**Whole-cell proteome of Corynebacterium pseudotuberculosis strain 12CS0282 grown in broth (rows 1–279 of 1117)**

Corynebacterium pseudotuberculosis is a Gram-positive animal pathogen that causes caseous lymphadenitis in sheep and goats and abscesses in horses, and it occasionally infects humans. Strain 12CS0282 was grown in brain heart infusion broth with shaking, without any host contact. The cells were broken open with glass beads, and the soluble proteins were digested with trypsin and measured by label-free LC-MS/MS against the strain's own predicted proteome.

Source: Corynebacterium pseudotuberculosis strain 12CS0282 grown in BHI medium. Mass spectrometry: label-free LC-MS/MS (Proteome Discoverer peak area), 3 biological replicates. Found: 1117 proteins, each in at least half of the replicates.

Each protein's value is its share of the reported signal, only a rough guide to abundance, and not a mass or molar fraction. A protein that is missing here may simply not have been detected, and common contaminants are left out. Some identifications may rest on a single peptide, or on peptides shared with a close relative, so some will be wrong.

- cp12CS0282_00452 – Elongation factor Tu	7.5%
- cp12CS0282_02049 – Enolase	4.2%
- cp12CS0282_00535 – 60 kDa chaperonin 2	2.3%
- cp12CS0282_00451 – Elongation factor G	2%
- cp12CS0282_01038 – O-acetylserine sulfhydrylase	1.8%
- cp12CS0282_00921 – 60 kDa chaperonin 1	1.6%
- cp12CS0282_01312 – Alkyl hydroperoxide reductase C	1.6%
- cp12CS0282_01684 – 50S ribosomal protein L21	1.3%
- cp12CS0282_00896 – Acetate kinase	1.2%
- cp12CS0282_00771 – Long-chain-fatty-acid--AMP ligase FadD32	1.1%
- cp12CS0282_01311 – Alkyl hydroperoxide reductase AhpD	1%
- cp12CS0282_01320 – Phosphoenolpyruvate-protein phosphotransferase	1%
- cp12CS0282_01743 – hypothetical protein	0.91%
- cp12CS0282_00463 – 50S ribosomal protein L23	0.9%
- cp12CS0282_00477 – 50S ribosomal protein L24	0.86%
- cp12CS0282_01439 – Pyruvate kinase	0.86%
- cp12CS0282_01416 – 30S ribosomal protein S16	0.84%
- cp12CS0282_01252 – Thiol peroxidase	0.83%
- cp12CS0282_00596 – hypothetical protein	0.8%
- cp12CS0282_00829 – Chaperone protein DnaK	0.79%
- cp12CS0282_02024 – Fumarate hydratase class II	0.78%
- cp12CS0282_00486 – 30S ribosomal protein S5	0.77%
- cp12CS0282_00728 – Superoxide dismutase	0.75%
- cp12CS0282_00422 – 50S ribosomal protein L1	0.74%
- cp12CS0282_00508 – DNA-directed RNA polymerase subunit alpha	0.73%
- cp12CS0282_00012 – 50S ribosomal protein L9	0.66%
- cp12CS0282_00450 – 30S ribosomal protein S7	0.66%
- cp12CS0282_01699 – Trigger factor	0.66%
- cp12CS0282_01093 – 6-phosphogluconate dehydrogenase, NADP(+)-dependent, decarboxylating	0.63%
- cp12CS0282_00781 – Phosphoenolpyruvate carboxykinase	0.62%
- cp12CS0282_00369 – 2,3-bisphosphoglycerate-dependent phosphoglycerate mutase	0.59%
- cp12CS0282_00466 – 50S ribosomal protein L22	0.56%
- cp12CS0282_00436 – DNA-directed RNA polymerase subunit beta	0.54%
- cp12CS0282_01194 – Phosphoglycerate kinase	0.53%
- cp12CS0282_00920 – Succinyl-diaminopimelate desuccinylase	0.49%
- cp12CS0282_00437 – DNA-directed RNA polymerase subunit beta'	0.49%
- cp12CS0282_01771 – Bacterial non-heme ferritin	0.47%
- cp12CS0282_01025 – Succinyl-CoA:acetate CoA-transferase	0.47%
- cp12CS0282_02033 – Serine hydroxymethyltransferase 1	0.47%
- cp12CS0282_00461 – 50S ribosomal protein L3	0.47%
- cp12CS0282_00478 – 50S ribosomal protein L5	0.46%
- cp12CS0282_00994 – Phosphoribosylamine--glycine ligase	0.46%
- cp12CS0282_01698 – ATP-dependent Clp protease proteolytic subunit 1	0.46%
- cp12CS0282_00476 – 50S ribosomal protein L14	0.44%
- cp12CS0282_01193 – Triosephosphate isomerase	0.44%
- cp12CS0282_00592 – NAD(P)H dehydrogenase (quinone)	0.42%
- cp12CS0282_00867 – Fructose-bisphosphate aldolase	0.42%
- cp12CS0282_01594 – Pyruvate dehydrogenase E1 component	0.42%
- cp12CS0282_00467 – 30S ribosomal protein S3	0.41%
- cp12CS0282_01306 – Diphtheria toxin repressor	0.41%
- cp12CS0282_01192 – Phosphoenolpyruvate carboxylase	0.41%
- cp12CS0282_01195 – Glyceraldehyde-3-phosphate dehydrogenase 2	0.4%
- cp12CS0282_02061 – 50S ribosomal protein L25	0.39%
- cp12CS0282_01186 – Transketolase	0.38%
- cp12CS0282_00428 – 50S ribosomal protein L7/L12	0.35%
- cp12CS0282_01822 – 30S ribosomal protein S1	0.35%
- cp12CS0282_01399 – Elongation factor Ts	0.33%
- cp12CS0282_00197 – Neutral endopeptidase	0.33%
- cp12CS0282_01908 – ATP synthase subunit beta	0.32%
- cp12CS0282_01014 – hypothetical protein	0.31%
- cp12CS0282_01614 – Glycine--tRNA ligase	0.3%
- cp12CS0282_00634 – Ribosome hibernation promotion factor	0.3%
- cp12CS0282_00905 – hypothetical protein	0.3%
- cp12CS0282_00931 – Inorganic pyrophosphatase	0.3%
- cp12CS0282_01225 – Elongation factor P	0.29%
- cp12CS0282_01910 – ATP synthase subunit alpha	0.29%
- cp12CS0282_01984 – 2,3,4,5-tetrahydropyridine-2,6-dicarboxylate N-succinyltransferase	0.29%
- cp12CS0282_00521 – 30S ribosomal protein S9	0.28%
- cp12CS0282_01482 – Cell division protein FtsZ	0.28%
- cp12CS0282_01772 – Ribonucleoside-diphosphate reductase subunit alpha 1	0.28%
- cp12CS0282_01689 – Delta(1)-pyrroline-2-carboxylate reductase	0.27%
- cp12CS0282_01000 – Dipeptidyl aminopeptidase BI	0.27%
- cp12CS0282_01178 – hypothetical protein	0.27%
- cp12CS0282_00772 – hypothetical protein	0.26%
- cp12CS0282_01356 – Polyribonucleotide nucleotidyltransferase	0.26%
- cp12CS0282_01187 – Transaldolase	0.25%
- cp12CS0282_01398 – Uridylate kinase	0.25%
- cp12CS0282_02158 – Citrate synthase 1	0.25%
- cp12CS0282_00170 – NADH dehydrogenase	0.25%
- cp12CS0282_02104 – 50S ribosomal protein L32	0.24%
- cp12CS0282_00462 – 50S ribosomal protein L4	0.24%
- cp12CS0282_00628 – Adenosylhomocysteinase	0.24%
- cp12CS0282_01213 – Guanylate kinase	0.24%
- cp12CS0282_00581 – Tryptophan--tRNA ligase	0.24%
- cp12CS0282_02040 – Transcription elongation factor GreA	0.24%
- cp12CS0282_01877 – Aspartyl/glutamyl-tRNA(Asn/Gln) amidotransferase subunit B	0.24%
- cp12CS0282_01357 – 30S ribosomal protein S15	0.24%
- cp12CS0282_02124 – Glucose-6-phosphate isomerase	0.23%
- cp12CS0282_00251 – Nucleoid-associated protein	0.23%
- cp12CS0282_01770 – Ribonucleoside-diphosphate reductase subunit beta nrdF2	0.23%
- cp12CS0282_01238 – Aspartate--tRNA(Asp/Asn) ligase	0.23%
- cp12CS0282_00488 – 50S ribosomal protein L15	0.22%
- cp12CS0282_00465 – 30S ribosomal protein S19	0.22%
- cp12CS0282_00116 – Peptidyl-prolyl cis-trans isomerase A	0.22%
- cp12CS0282_01226 – Aminopeptidase YpdF	0.22%
- cp12CS0282_00597 – Putative thiosulfate sulfurtransferase SseA	0.22%
- cp12CS0282_00588 – Uracil phosphoribosyltransferase	0.22%
- cp12CS0282_01804 – Phenylalanine--tRNA ligase beta subunit	0.21%
- cp12CS0282_00468 – 50S ribosomal protein L16	0.2%
- cp12CS0282_01384 – Mycothione reductase	0.2%
- cp12CS0282_01878 – ATP-dependent 6-phosphofructokinase	0.2%
- cp12CS0282_01475 – Isoleucine--tRNA ligase	0.2%
- cp12CS0282_00427 – 50S ribosomal protein L10	0.2%
- cp12CS0282_00541 – putative oxidoreductase/MSMEI_1564	0.2%
- cp12CS0282_01358 – Pyrimidine-specific ribonucleoside hydrolase RihA	0.2%
- cp12CS0282_00279 – Aspartate-semialdehyde dehydrogenase	0.19%
- cp12CS0282_01348 – hypothetical protein	0.19%
- cp12CS0282_01713 – Energy-dependent translational throttle protein EttA	0.19%
- cp12CS0282_01903 – hypothetical protein	0.19%
- cp12CS0282_02105 – 50S ribosomal protein L31 type B	0.19%
- cp12CS0282_01980 – hypothetical protein	0.18%
- cp12CS0282_00229 – Putative glyoxylase CFP32	0.18%
- cp12CS0282_01929 – Lactate utilization protein B	0.18%
- cp12CS0282_01755 – Ribonuclease PH	0.18%
- cp12CS0282_00507 – 30S ribosomal protein S4	0.18%
- cp12CS0282_01477 – hypothetical protein	0.18%
- cp12CS0282_01895 – Electron transfer flavoprotein subunit beta	0.18%
- cp12CS0282_00895 – hypothetical protein	0.17%
- cp12CS0282_02085 – Methionine--tRNA ligase	0.17%
- cp12CS0282_01286 – putative protein/MSMEI_2713	0.17%
- cp12CS0282_00894 – NADPH-ferredoxin reductase FprA	0.17%
- cp12CS0282_00031 – Leucine--tRNA ligase	0.17%
- cp12CS0282_00997 – Adenylosuccinate lyase	0.17%
- cp12CS0282_00982 – Pyruvate dehydrogenase [ubiquinone]	0.16%
- cp12CS0282_01697 – ATP-dependent Clp protease proteolytic subunit 2	0.16%
- cp12CS0282_02059 – Ribose-phosphate pyrophosphokinase	0.16%
- cp12CS0282_00756 – UDP-galactopyranose mutase	0.16%
- cp12CS0282_01894 – Electron transfer flavoprotein subunit alpha	0.16%
- cp12CS0282_00232 – hypothetical protein	0.16%
- cp12CS0282_01428 – putative protein	0.16%
- cp12CS0282_00194 – Glycerol kinase	0.16%
- cp12CS0282_01365 – Ribosome-binding factor A	0.16%
- cp12CS0282_01216 – Carbamoyl-phosphate synthase large chain	0.16%
- cp12CS0282_01706 – Thioredoxin-like reductase	0.15%
- cp12CS0282_01996 – Arsenate reductase	0.15%
- cp12CS0282_01675 – Ribosomal silencing factor RsfS	0.15%
- cp12CS0282_00576 – Isocitrate dehydrogenase	0.15%
- cp12CS0282_00773 – putative propionyl-CoA carboxylase beta chain 5	0.15%
- cp12CS0282_01632 – 4-alpha-glucanotransferase	0.15%
- cp12CS0282_00484 – 50S ribosomal protein L6	0.15%
- cp12CS0282_01397 – Ribosome-recycling factor	0.15%
- cp12CS0282_00317 – CRP-like cAMP-activated global transcriptional regulator	0.15%
- cp12CS0282_02153 – putative oxidoreductase/MSMEI_2347	0.15%
- cp12CS0282_00862 – Putative thiosulfate sulfurtransferase SseB	0.15%
- cp12CS0282_01900 – 1,4-alpha-glucan branching enzyme GlgB	0.15%
- cp12CS0282_01530 – Aminomethyltransferase	0.14%
- cp12CS0282_01457 – Glycogen operon protein GlgX	0.14%
- cp12CS0282_01993 – GTP-binding protein TypA/BipA	0.14%
- cp12CS0282_01693 – Malate dehydrogenase	0.14%
- cp12CS0282_01502 – DNA-binding protein	0.14%
- cp12CS0282_00635 – Protein translocase subunit SecA 1	0.14%
- cp12CS0282_01378 – hypothetical protein	0.14%
- cp12CS0282_01853 – Glutamate--tRNA ligase	0.14%
- cp12CS0282_00222 – Putative phenylalanine aminotransferase	0.14%
- cp12CS0282_01529 – putative glycine dehydrogenase (decarboxylating)	0.14%
- cp12CS0282_00390 – Glutamate-1-semialdehyde 2,1-aminomutase	0.13%
- cp12CS0282_01107 – Aerobic cobaltochelatase subunit CobN	0.13%
- cp12CS0282_00234 – Pyridoxal 5'-phosphate synthase subunit PdxS	0.13%
- cp12CS0282_01995 – hypothetical protein	0.13%
- cp12CS0282_01430 – Alanine dehydrogenase	0.13%
- cp12CS0282_01860 – D-3-phosphoglycerate dehydrogenase	0.13%
- cp12CS0282_01876 – L-glyceraldehyde 3-phosphate reductase	0.13%
- cp12CS0282_02134 – hypothetical protein	0.13%
- cp12CS0282_01736 – Putative NADP-dependent oxidoreductase YfmJ	0.13%
- cp12CS0282_00563 – Bifunctional protein FolD protein	0.12%
- cp12CS0282_00970 – Cysteine--tRNA ligase	0.12%
- cp12CS0282_01526 – putative cytosol aminopeptidase	0.12%
- cp12CS0282_01959 – Shikimate dehydrogenase-like protein	0.12%
- cp12CS0282_01147 – PEP-dependent dihydroxyacetone kinase, dihydroxyacetone-binding subunit DhaK	0.12%
- cp12CS0282_01685 – Ribonuclease E	0.12%
- cp12CS0282_01731 – Oligoribonuclease	0.12%
- cp12CS0282_01179 – hypothetical protein	0.12%
- cp12CS0282_00543 – GMP synthase [glutamine-hydrolyzing]	0.12%
- cp12CS0282_01924 – Homoserine dehydrogenase	0.12%
- cp12CS0282_02078 – hypothetical protein	0.12%
- cp12CS0282_01712 – hypothetical protein	0.12%
- cp12CS0282_01962 – 2-oxoglutarate dehydrogenase E1/E2 component	0.12%
- cp12CS0282_00800 – putative aspartate aminotransferase	0.12%
- cp12CS0282_01692 – Valine--tRNA ligase	0.11%
- cp12CS0282_01097 – NADH dehydrogenase-like protein	0.11%
- cp12CS0282_00878 – Adenylosuccinate synthetase	0.11%
- cp12CS0282_01568 – putative oxidoreductase	0.11%
- cp12CS0282_00098 – Beta sliding clamp	0.11%
- cp12CS0282_01169 – hypothetical protein	0.11%
- cp12CS0282_01635 – Dipeptidyl carboxypeptidase	0.11%
- cp12CS0282_02016 – Ribosome-binding ATPase YchF	0.11%
- cp12CS0282_01154 – putative methylmalonyl-CoA mutase small subunit	0.11%
- cp12CS0282_00260 – Cobyric acid synthase	0.11%
- cp12CS0282_01437 – Maltodextrin phosphorylase	0.11%
- cp12CS0282_00336 – DNA topoisomerase 1	0.11%
- cp12CS0282_01292 – hypothetical protein	0.11%
- cp12CS0282_00957 – ATP-dependent Clp protease ATP-binding subunit ClpC1	0.11%
- cp12CS0282_01235 – Alanine--tRNA ligase	0.11%
- cp12CS0282_01593 – putative protein	0.11%
- cp12CS0282_00951 – Lysine--tRNA ligase 1	0.1%
- cp12CS0282_01103 – RNA polymerase-binding protein RbpA	0.1%
- cp12CS0282_01525 – Branched-chain-amino-acid aminotransferase	0.1%
- cp12CS0282_00853 – Daunorubicin/doxorubicin resistance ATP-binding protein DrrA	0.1%
- cp12CS0282_00861 – Glycerol-3-phosphate dehydrogenase 2	0.1%
- cp12CS0282_01334 – putative protein/MSMEI_2664	0.1%
- cp12CS0282_02013 – hypothetical protein	0.1%, seen in 2 of 3
- cp12CS0282_00730 – L-lactate dehydrogenase 1	0.097%
- cp12CS0282_00058 – hypothetical protein	0.097%
- cp12CS0282_00389 – 3-hydroxyisobutyrate dehydrogenase	0.097%
- cp12CS0282_00269 – Deoxyribose-phosphate aldolase	0.096%
- cp12CS0282_00606 – putative propionyl-CoA carboxylase beta chain 5	0.096%
- cp12CS0282_00349 – hypothetical protein	0.095%
- cp12CS0282_00241 – Queuine tRNA-ribosyltransferase	0.095%
- cp12CS0282_01431 – NADP-specific glutamate dehydrogenase	0.095%
- cp12CS0282_00610 – N5-carboxyaminoimidazole ribonucleotide synthase	0.095%
- cp12CS0282_00854 – Chaperone protein ClpB	0.093%
- cp12CS0282_02130 – Thymidylate synthase	0.092%
- cp12CS0282_01129 – Formate--tetrahydrofolate ligase	0.092%
- cp12CS0282_01419 – Nitrogen regulatory protein P-II	0.092%
- cp12CS0282_01573 – Threonine synthase	0.092%
- cp12CS0282_00005 – 35 kDa protein	0.092%
- cp12CS0282_00864 – Orotate phosphoribosyltransferase	0.091%
- cp12CS0282_01885 – Glutamyl-tRNA(Gln) amidotransferase subunit A	0.091%
- cp12CS0282_01928 – Lactate utilization protein A	0.09%
- cp12CS0282_01813 – Hydroxyacylglutathione hydrolase GloC	0.09%
- cp12CS0282_01899 – Alpha-1,4-glucan:maltose-1-phosphate maltosyltransferase	0.09%
- cp12CS0282_00421 – 50S ribosomal protein L11	0.09%
- cp12CS0282_01307 – UDP-glucose 4-epimerase	0.09%
- cp12CS0282_00620 – Glucose-1-phosphate adenylyltransferase	0.089%
- cp12CS0282_01198 – Nucleotide-binding protein	0.089%
- cp12CS0282_01352 – Ribonuclease J	0.089%
- cp12CS0282_02068 – Proline iminopeptidase	0.089%
- cp12CS0282_00043 – Putative N-acetylmannosamine-6-phosphate 2-epimerase	0.089%
- cp12CS0282_01274 – Threonine--tRNA ligase	0.088%
- cp12CS0282_00414 – Heptaprenyl diphosphate synthase component 2	0.088%
- cp12CS0282_01426 – Ribonuclease 3	0.088%
- cp12CS0282_01797 – Argininosuccinate synthase	0.087%
- cp12CS0282_00686 – Methylmalonyl-CoA carboxyltransferase 12S subunit	0.087%
- cp12CS0282_02123 – Glutarate-semialdehyde dehydrogenase DavD	0.087%
- cp12CS0282_01176 – putative cysteine desulfurase	0.086%
- cp12CS0282_01930 – Lactate utilization protein C	0.085%
- cp12CS0282_01504 – Phospho-2-dehydro-3-deoxyheptonate aldolase AroG	0.085%
- cp12CS0282_01417 – Signal recognition particle protein	0.084%
- cp12CS0282_01966 – Iron-sulfur cluster carrier protein	0.084%
- cp12CS0282_01920 – Transcription termination factor Rho	0.084%
- cp12CS0282_01165 – Aconitate hydratase A	0.084%
- cp12CS0282_01528 – Dihydrolipoyllysine-residue acetyltransferase component of pyruvate dehydrogenase complex	0.083%
- cp12CS0282_00599 – hypothetical protein	0.083%
- cp12CS0282_01824 – DNA polymerase I	0.083%
- cp12CS0282_00315 – hypothetical protein	0.082%
- cp12CS0282_02095 – UTP--glucose-1-phosphate uridylyltransferase	0.082%
- cp12CS0282_00007 – hypothetical protein	0.082%
- cp12CS0282_01949 – ATP-dependent RNA helicase DeaD	0.082%
- cp12CS0282_00085 – Thioredoxin reductase	0.081%
- cp12CS0282_01175 – Zinc-dependent sulfurtransferase SufU	0.081%
- cp12CS0282_00248 – Putative aminotransferase/MSMEI_6121	0.081%
- cp12CS0282_00367 – Long-chain-fatty-acid--CoA ligase	0.08%
- cp12CS0282_01631 – Long-chain-fatty-acid--CoA ligase FadD15	0.08%
- cp12CS0282_01898 – putative ABC transporter ATP-binding protein YlmA	0.08%
- cp12CS0282_00426 – N-ethylmaleimide reductase	0.079%
- cp12CS0282_00086 – Thioredoxin	0.079%
- cp12CS0282_00875 – hypothetical protein	0.079%
- cp12CS0282_01776 – NH(3)-dependent NAD(+) synthetase	0.079%
- cp12CS0282_00934 – Hypoxanthine-guanine phosphoribosyltransferase	0.078%
- cp12CS0282_00509 – 50S ribosomal protein L17	0.077%
- cp12CS0282_01973 – Alpha-acetolactate decarboxylase	0.077%
- cp12CS0282_00540 – Inosine-5'-monophosphate dehydrogenase	0.076%
- cp12CS0282_01537 – Glutamine synthetase	0.075%
- cp12CS0282_01322 – Tagatose-6-phosphate kinase	0.075%
- cp12CS0282_00375 – Pyrroline-5-carboxylate reductase	0.074%
- cp12CS0282_01387 – Methionine aminopeptidase 2	0.074%
- cp12CS0282_01798 – Arginine repressor	0.074%
- cp12CS0282_00691 – hypothetical protein	0.074%
- cp12CS0282_00020 – hypothetical protein	0.073%
- cp12CS0282_00607 – putative propionyl-CoA carboxylase beta chain 5	0.072%
- cp12CS0282_01210 – S-adenosylmethionine synthase	0.072%
- cp12CS0282_01621 – Pyridoxal kinase PdxY	0.071%
- cp12CS0282_00006 – Putative thioredoxin 2	0.071%
- cp12CS0282_00735 – hypothetical protein	0.071%
- cp12CS0282_00805 – Urease accessory protein UreE	0.071%
- cp12CS0282_01126 – putative M18 family aminopeptidase 2	0.07%
- cp12CS0282_02117 – Bifunctional purine biosynthesis protein PurH	0.07%
- cp12CS0282_01490 – UDP-N-acetylmuramoyl-L-alanyl-D-glutamate--2,6-diaminopimelate ligase	0.069%
- cp12CS0282_00089 – putative chromosome-partitioning protein ParB	0.069%

The most abundant proteins are the usual ones for growing bacteria: elongation factors Tu and G, glycolytic enzymes such as enolase, the two GroEL chaperonins and many ribosomal proteins. Proteins that detoxify peroxides and superoxide also rank high, including alkyl hydroperoxide reductase subunits C and AhpD, thiol peroxidase and superoxide dismutase. FadD32, which activates fatty acids for mycolic acid synthesis in the corynebacterial cell envelope, is also among the leading proteins.